Rattus norvegicus Lmf1 Lipase maturation factor [A0A8I6ABF2]

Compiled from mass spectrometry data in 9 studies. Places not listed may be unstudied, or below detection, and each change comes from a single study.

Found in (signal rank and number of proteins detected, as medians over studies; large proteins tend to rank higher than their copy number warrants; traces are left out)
submandibular gland [rank 1300 of 4700 (1 study)]
spermatids [rank 2100 of 4200 (1 study)]
liver [rank 2700 of 5600 (2 studies, 2200 to 3100)]
spermatocytes [rank 2600 of 4300 (1 study)]
Sertoli cells [rank 2600 of 4400 (1 study)]
spinal cord [rank 3900 of 7100 (1 study)]
left ventricle [rank 3600 of 5400 (1 study)]
heart [rank 4100 of 6500 (2 studies, 3900 to 4300)]
INS-1E cells [rank 5600 of 10000 (1 study)]

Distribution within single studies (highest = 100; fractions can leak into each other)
fractions of INS-1E cells: membranes 100, whole 42, nucleus 30

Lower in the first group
3 days of differentiation vs undifferentiated myoblasts — membrane-enriched fraction of rat L6 myoblast cell line differentiated into myotubes — 1.4× (n=3)
7-day myotubes vs undifferentiated myoblasts — membrane-enriched fraction of rat L6 myoblast cell line differentiated into myotubes — 1.7× (n=3)

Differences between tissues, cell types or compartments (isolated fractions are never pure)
membrane fraction vs total lysate — Rattus norvegicus INS-1E cells — 2× higher (n=3)